## Rps6kb1, Ribosomal protein S6 kinase beta-1 in Mus musculus

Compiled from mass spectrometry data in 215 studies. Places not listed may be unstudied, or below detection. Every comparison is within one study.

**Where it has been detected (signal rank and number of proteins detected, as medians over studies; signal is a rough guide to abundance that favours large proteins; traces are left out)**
• calvarial osteoblasts | #350 of 4800 (1 study)
• pancreas | #2300 of 7400 (2 studies, 1800 to 2700)
• adipose tissue | #2100 of 6500 (1 study)
• pancreatic cancer cells | #2400 of 7100 (1 study)
• neocortex | #2100 of 5100 (1 study)
• embryonic cerebral cortex | #2300 of 6200 (2 studies, 1800 to 2900)
• skeletal muscle | #2500 of 6500 (3 studies, 2100 to 3700)
• C2C12 cells | #2600 of 7200 (1 study)
• MIN6 cells | #2900 of 8300 (1 study)
• podocytes | #2800 of 7400 (1 study)
• LM3 cells | #2600 of 5800 (1 study)
• skin fibroblasts | #2500 of 5400 (1 study)
• lymph node T cells | #2900 of 7000 (1 study)
• striatum | #2800 of 6500 (3 studies, 2500 to 5700)
• E0771 cells | #2800 of 6000 (1 study)
• spinal cord stem cell cultures | #2600 of 4900 (1 study)
• Hoxb8 progenitor cells | #2500 of 4800 (1 study)
• B16 cells | #2800 of 5600 (1 study)
• Ba/F3 cells | #2800 of 5300 (2 studies, 2000 to 3500)
• N9 microglia | #3000 of 6300 (1 study)
• midbrain | #2700 of 5100 (1 study)
• IMG microglial cells | #3400 of 7700 (2 studies, 2500 to 4200)
• mast cells | #3200 of 6600 (1 study)
• prefrontal cortex | #3100 of 6400 (1 study)
• neuroblastoma tumor | #3600 of 8200 (2 studies, 3200 to 3900)
• pancreatic islets | #3600 of 8500 (2 studies, 1800 to 5400)
• cortical astrocytes | #3200 of 6500 (1 study)
• pancreatic epithelial cells | #2900 of 5400 (1 study)
• cytotoxic T cells | #3300 of 6600 (5 studies, 2700 to 3800)
• B16-F10 cells | #3500 of 7400 (1 study)
• pericytes | #2900 of 5000 (1 study)
• colon (Mus musculus with Citrobacter rodentium) | #2800 of 4700 (1 study)
• subcutaneous adipose tissue | #3800 of 8700 (1 study)
• heart | #3000 of 5600 (4 studies, 2800 to 4100)
• bone marrow inflammatory monocytes | #3300 of 6700 (1 study)
• splenic red pulp macrophages | #3300 of 6400 (1 study)
• spinal cord macrophages | #3700 of 8400 (1 study)
• thymus | #3600 of 7800 (3 studies, 2300 to 3900)
• embryonic fibroblasts | #3300 of 6400 (14 studies, middle half 2600 to 3900)
• BV-2 cells | #3300 of 6200 (3 studies, 2700 to 5000)
• immortalized bone marrow-derived macrophages | #3200 of 5700 (2 studies, 3000 to 3400)
• visceral adipose tissue | #4000 of 8700 (1 study)
• retina | #3600 of 7300 (1 study)
• head | #3300 of 5800 (1 study)
• blood progenitor cells | #3900 of 8300 (1 study)
• NIH-3T3 cells | #3600 of 6800 (3 studies, 1300 to 4700)
• CD4+ T cells | #3600 of 7100 (5 studies, 1800 to 4300)
• γδT17 cells | #3400 of 6100 (1 study)
• Hoxb8-derived macrophages | #3100 of 5100 (2 studies, 2200 to 4000)
• Hoxb8-derived neutrophils | #2700 of 3900 (1 study)
• mIMCD3 cells | #3200 of 5400 (1 study)
• gastrocnemius muscle | #2800 of 4100 (3 studies, 2100 to 3700)
• small cell lung cancer cells | #3300 of 5700 (1 study)
• brown adipose tissue | #3000 of 4700 (5 studies, 2100 to 4800)
• gonadal adipose tissue | #3600 of 6400 (1 study)
• corpus callosum | #3000 of 4500 (1 study)
• femur | #3500 of 6200 (1 study)
• activated B cells | #4000 of 7800 (2 studies, 3900 to 4000)
• epididymal white adipose tissue | #3700 of 6700 (2 studies, 3200 to 4100)
• cerebellum | #3600 of 6300 (4 studies, 3100 to 4800)
• T cells | #3700 of 6800 (2 studies)
• tenocytes | #3600 of 6200 (1 study)
• quadriceps muscle | #3100 of 4700 (2 studies, 2700 to 3500)
• C2C12 myotubes | #3300 of 5400 (2 studies, 2000 to 4700)
• MEF cells | #3300 of 5100 (1 study)
• lung | #3900 of 7400 (6 studies, 3000 to 5600)
• microglia | #3900 of 7400 (1 study)
• pluripotent stem cells | #3800 of 7000 (1 study)
• gastruloids | #3400 of 5500 (1 study)
• cardiac outflow tract | #3600 of 6200 (1 study)
• LLC cells | #3400 of 5500 (1 study)
• hippocampus | #3800 of 6700 (10 studies, middle half 2900 to 4400)
• MutuDC cells | #3700 of 6400 (1 study)
• hypothalamus | #3700 of 6600 (2 studies, 2900 to 4600)
• B cells | #4000 of 7500 (1 study)
• cerebral cortex | #3900 of 6900 (6 studies, 2900 to 4400)
• ML-1 cells | #3900 of 7000 (1 study)
• spleen | #4200 of 8100 (7 studies, 2500 to 4600)
• embryo head | #4000 of 7400 (1 study)
• muscle stem cells | #3900 of 6900 (1 study)
• embryonic stem cells | #3700 of 6400 (9 studies, middle half 3400 to 4600)
• Paneth cells (Mus musculus with Salmonella enterica) | #3200 of 4600 (1 study)
• dentate gyrus | #3200 of 4700 (1 study)
• primary myoblasts | #3600 of 6000 (1 study)
• naive CD4+ T cells | #3100 of 4500 (1 study)
• ovary | #3600 of 5900 (1 study)
• CD8+ T cells | #3900 of 6700 (7 studies, 2500 to 4100)
• MH22a cells | #3800 of 6300 (1 study)
• Th17 cells | #3700 of 6000 (1 study)
• brain | #4000 of 7100 (12 studies, middle half 3800 to 4300)
• heart left ventricle | #3400 of 5100 (1 study)
• AML12 cells | #3600 of 5600 (2 studies, 2500 to 4700)
• subcutaneous white adipose tissue | #3800 of 6100 (3 studies)
• hematopoietic progenitor cells | #4000 of 6600 (1 study)
• pelvis | #3900 of 6100 (1 study)
• MII oocytes | #3600 of 5200 (2 studies, 3500 to 3700)
• AML cells | #3700 of 5600 (1 study)
• NSC-34 cells | #4000 of 6300 (1 study)
• cortical neurons | #4200 of 6900 (3 studies, 2500 to 4700)
• RAW264.7 cells | #4000 of 6200 (1 study)
• sciatic nerve | #4200 of 6700 (2 studies, 3700 to 4700)
• forearm bone | #4100 of 6400 (1 study)
• liver | #4400 of 7300 (14 studies, middle half 3800 to 4600)
• gonadal white adipocytes | #4500 of 7600 (1 study)
• somites | #4500 of 7500 (1 study)
• CGR8 cells | #4000 of 6000 (1 study)
• peritoneal macrophages | #4300 of 6800 (1 study)
• astrocytes | #4100 of 6100 (1 study)
• hepatoma cells | #5000 of 8600 (1 study)
• anterior presomitic mesoderm | #4600 of 7500 (1 study)
• stomach | #4700 of 7700 (3 studies, 2900 to 4800)
• Th2 cells | #4500 of 7200 (2 studies, 4400 to 4700)
• glomeruli | #5300 of 9700 (1 study)
• colon | #5300 of 9400 (2 studies, 5000 to 5500)
• posterior presomitic mesoderm | #4700 of 7400 (1 study)
• bone marrow-derived macrophages | #5000 of 8000 (2 studies, 4500 to 5400)
• bone marrow | #4900 of 7600 (2 studies, 3500 to 6300)
• spermatocytes | #4700 of 7000 (1 study)
• kidney | #5100 of 7900 (5 studies, 3500 to 5500)
• large intestine | #4900 of 7300 (1 study)
• Hepa 1-6 cells | #5400 of 7800 (1 study)
• thalamus | #5800 of 8800 (1 study)
• testis | #5700 of 8400 (3 studies, 4500 to 6900)
• primary neurons | #6000 of 9200 (1 study)

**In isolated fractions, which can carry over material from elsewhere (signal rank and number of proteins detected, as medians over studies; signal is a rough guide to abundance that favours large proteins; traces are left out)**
• brain endothelial cells, extracellular vesicles | #380 of 4900 (1 study)
• liver, nuclear extract | #980 of 6500 (1 study)
• lung, nuclear extract | #1200 of 7400 (1 study)
• kidney, nuclear extract | #1200 of 7200 (1 study)

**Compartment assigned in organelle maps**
• cytoplasm | liver

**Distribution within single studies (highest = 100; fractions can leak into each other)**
• brain 100, liver 71, kidney 51

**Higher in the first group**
• activated vs naive — primary B cells from mouse lymph nodes — 3.3x (n=3)
• LPS and IL-4 (24 h) vs naive — CD19+ B cells sorted from lymph nodes of adult C57BL/6 mice — 2x (n=3)
• anti-CD40 (40 h) vs naive — B cells purified from lymph nodes of adult C57BL/6 mice — 1.7x (n=3)
• anti-CD40 + IL-4 (40 h) vs naive — B cells purified from lymph nodes of adult C57BL/6 mice — 1.7x (n=3)
• anti-IgM + anti-CD40 (40 h) vs naive — B cells purified from lymph nodes of adult C57BL/6 mice — 2.2x (n=3)
• anti-IgM + anti-CD40 + IL-4 (40 h) vs naive — B cells purified from lymph nodes of adult C57BL/6 mice — 2.1x (n=3)
• anti-IgM + IL-4 (40 h) vs naive — B cells purified from lymph nodes of adult C57BL/6 mice — 1.9x (n=3)
• mTOR inhibitor (5 days) vs normal E4.5 — single pre-implantation mouse embryos — 1.7x (n=4)
• DSS colitis day 80 vs healthy — decellularized extracellular matrix of colon from mice — 2.3x (n=5)
• 72 h of epiblast-like cell induction vs untreated — mouse embryonic stem cells (E14TG2a) differentiated towards epiblast-like cells — 1.5x (n=4)
• postnatal day 15 vs day 10 — oocytes isolated from mouse ovaries — 2.5x (n=6)

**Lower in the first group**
• lysolecithin lesion at 7 dpi vs no injection — corpus callosum of mice — 1.8x (n=4)
• CYLD-deficient vs wild-type, day 3 of reprogramming — mouse embryonic fibroblasts and early iPSC colonies during reprogramming with Yamanaka factors — 1.8x (n=3)
• CMTR1 conditional knockout (Emx1-Cre) vs wild type — hippocampus of 10-week-old male mice — 1.3x (n=4)
• differentiated enterocyte-like state (Wnt inhibition with IWP-2) vs crypt-like state (Wnt stimulation with CHIR99021) — mini-gut organoids grown from mouse Lgr5+ intestinal stem cells in Matrigel — quantified only in crypt-like (n=3)
• 4 weeks vs 1 week of age — kidney of C57BL/6J mice — 1.6x (n=10)
• osmotic stress (sucrose 450 mosm/L, 24 h) vs control medium, both mock transfected — mouse embryonic fibroblast (MEF) cells — 1.6x (n=5)
• cerulein-induced acute pancreatitis vs sham — pancreas of mice — 1.6x (n=6)
• zygotene vs leptotene spermatocytes — sorted male germ cells from mouse testis — 2.4x (n=3)

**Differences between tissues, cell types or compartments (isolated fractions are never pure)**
• kidney vs brain — Mus musculus — 2x lower (n=2)
• kidney vs liver, ZT7 — Mus musculus nuclear extract — 1.6x lower (n=3)
• liver vs brain — Mus musculus — 1.4x lower (n=2)
• lung vs liver, ZT10 — Mus musculus nuclear extract — 1.9x lower (n=3)
• nucleus vs whole cell input — mouse neural stem cells — 2.1x lower (n=4)
• thymus vs spleen — Mus musculus — 3.1x higher (n=3)

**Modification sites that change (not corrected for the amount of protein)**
• S394 phosphorylation (Q8BSK8): 6 h of epiblast-like cell induction vs untreated — mouse embryonic stem cells (E14TG2a) differentiated towards epiblast-like cells — quantified only in 6 h (n=4)
• S427 phosphorylation (Q8BSK8): insulin (100 nM, 10 min) vs no insulin, in control cells — mouse 3T3-L1 adipocytes differentiated in culture — 5.5x higher (n=6)
• S427 phosphorylation (Q8BSK8): insulin (100 nM, 10 min) vs no insulin, in dexamethasone-treated cells — mouse 3T3-L1 adipocytes differentiated in culture — 9.2x higher (n=4)
• S427 phosphorylation (Q8BSK8): insulin (100 nM, 10 min) vs no insulin, in TNF-treated cells — mouse 3T3-L1 adipocytes differentiated in culture — 18x higher (n=4)
• S427 phosphorylation (Q8BSK8): insulin (100 nM, 10 min) vs no insulin, in MPQ-treated cells — mouse 3T3-L1 adipocytes differentiated in culture — 6.3x higher (n=4); this study has 2 more such comparisons
• S427 phosphorylation (Q8BSK8): HBSS starvation (1 h) vs fed DMEM, in ULK1-re-expressing cells — ULK1/ULK2 double knockout mouse embryonic fibroblasts — 62x lower (n=5)
• S441 phosphorylation (Q8BSK8): insulin stimulation vs no insulin, both untreated — 3T3-L1 adipocytes differentiated in culture from fibroblasts — quantified only in control insulin (n=4)
• S441 phosphorylation (Q8BSK8): JAK2 V617F vs wild-type JAK2, both untreated — mouse Ba/F3 pro-B cells expressing JAK2 — 2.3x higher (n=4)
• S441 phosphorylation (Q8BSK8): EPO vs untreated, wild-type JAK2 — mouse Ba/F3 pro-B cells expressing JAK2 — 2.2x higher (n=4)
• S441 phosphorylation (Q8BSK8): ruxolitinib and EPO vs EPO alone, wild-type JAK2 — mouse Ba/F3 pro-B cells expressing JAK2 — 3.6x lower (n=4)
• S441 phosphorylation (P23443): 4OHT induction of cRAF-ErT2 (2 h) vs non-induced, both with DMSO — Erk1-knockout, Erk2-null mouse embryonic stem cells expressing analogue-sensitive Erk2 Q103A and inducible cRAF-ErT2 — 4.6x higher (n=3)
• S441 phosphorylation (P23443): 1-NM-PP1 vs DMSO pretreatment, both with 4OHT induction — Erk1-knockout, Erk2-null mouse embryonic stem cells expressing analogue-sensitive Erk2 Q103A and inducible cRAF-ErT2 — 2.7x lower (n=3)
• S441 and/or T444 phosphorylation (Q8BSK8): insulin (100 nM, 10 min) vs no insulin, in control cells — mouse 3T3-L1 adipocytes differentiated in culture — 13x higher (n=6)
• S441 and/or T444 phosphorylation (Q8BSK8): insulin (100 nM, 10 min) vs no insulin, in dexamethasone-treated cells — mouse 3T3-L1 adipocytes differentiated in culture — 8.1x higher (n=4)
• S441 and/or T444 phosphorylation (Q8BSK8): insulin (100 nM, 10 min) vs no insulin, in TNF-treated cells — mouse 3T3-L1 adipocytes differentiated in culture — 12x higher (n=4)
• S441 and/or T444 phosphorylation (Q8BSK8): insulin (100 nM, 10 min) vs no insulin, in antimycin A-treated cells — mouse 3T3-L1 adipocytes differentiated in culture — 5x higher (n=4); this study has 3 more such comparisons
• S441 and/or T444 phosphorylation (Q8BSK8): MEK inhibitor vs DMSO — mouse Ba/F3 pro-B cells expressing JAK2 V617F — 2.5x lower (n=4)
• S447 phosphorylation (Q8BSK8): insulin (100 nM, 10 min) vs no insulin, in control cells — mouse 3T3-L1 adipocytes differentiated in culture — 2.9x higher (n=6)
• S447 phosphorylation (Q8BSK8): insulin (100 nM, 10 min) vs no insulin, in dexamethasone-treated cells — mouse 3T3-L1 adipocytes differentiated in culture — 2.3x higher (n=4)
• S447 phosphorylation (Q8BSK8): insulin (100 nM, 10 min) vs no insulin, in TNF-treated cells — mouse 3T3-L1 adipocytes differentiated in culture — 2.9x higher (n=4)
• S447 phosphorylation (Q8BSK8): insulin (100 nM, 10 min) vs no insulin, in MPQ-treated cells — mouse 3T3-L1 adipocytes differentiated in culture — 2.6x higher (n=4); this study has 2 more such comparisons
• S447 phosphorylation (Q8BSK8): JAK2 V617F vs wild-type JAK2, both untreated — mouse Ba/F3 pro-B cells expressing JAK2 — 1.8x higher (n=4)
• S447 phosphorylation (Q8BSK8): EPO vs untreated, wild-type JAK2 — mouse Ba/F3 pro-B cells expressing JAK2 — 1.9x higher (n=4)
• S447 phosphorylation (Q8BSK8): ruxolitinib and EPO vs EPO alone, wild-type JAK2 — mouse Ba/F3 pro-B cells expressing JAK2 — 2.8x lower (n=4)
• S447 phosphorylation (P23443): 4OHT induction of cRAF-ErT2 (2 h) vs non-induced, both with DMSO — Erk1-knockout, Erk2-null mouse embryonic stem cells expressing analogue-sensitive Erk2 Q103A and inducible cRAF-ErT2 — 3.8x higher (n=3)
• T250 phosphorylation (Q8BSK8): TrkC D240A;D242A knock-in vs wild type — cortex of 4-6 week-old mice — 1.5x lower (n=4)
• T387 phosphorylation (Q8BSK8): 6 h of epiblast-like cell induction vs untreated — mouse embryonic stem cells (E14TG2a) differentiated towards epiblast-like cells — quantified only in 6 h (n=4)
• T390 phosphorylation (Q8BSK8): 6 h of epiblast-like cell induction vs untreated — mouse embryonic stem cells (E14TG2a) differentiated towards epiblast-like cells — quantified only in 6 h (n=4)
• T412 phosphorylation (Q8BSK8): 6 h of epiblast-like cell induction vs untreated — mouse embryonic stem cells (E14TG2a) differentiated towards epiblast-like cells — quantified only in 6 h (n=4)
• T444 phosphorylation (Q8BSK8): insulin stimulation vs no insulin, both untreated — 3T3-L1 adipocytes differentiated in culture from fibroblasts — quantified only in control insulin (n=4)
• T444 phosphorylation (Q8BSK8): JAK2 V617F vs wild-type JAK2, both untreated — mouse Ba/F3 pro-B cells expressing JAK2 — 2x higher (n=4)
• T444 phosphorylation (Q8BSK8): EPO vs untreated, wild-type JAK2 — mouse Ba/F3 pro-B cells expressing JAK2 — 2.1x higher (n=4)
• T444 phosphorylation (Q8BSK8): ruxolitinib and EPO vs EPO alone, wild-type JAK2 — mouse Ba/F3 pro-B cells expressing JAK2 — 3.9x lower (n=4)
• T444 phosphorylation (Q8BSK8): 5 min of epiblast-like cell induction vs untreated — mouse embryonic stem cells (E14TG2a) differentiated towards epiblast-like cells — 6.8x higher (n=4)
• T444 phosphorylation (P23443): 4OHT induction of cRAF-ErT2 (2 h) vs non-induced, both with DMSO — Erk1-knockout, Erk2-null mouse embryonic stem cells expressing analogue-sensitive Erk2 Q103A and inducible cRAF-ErT2 — 4.3x higher (n=3)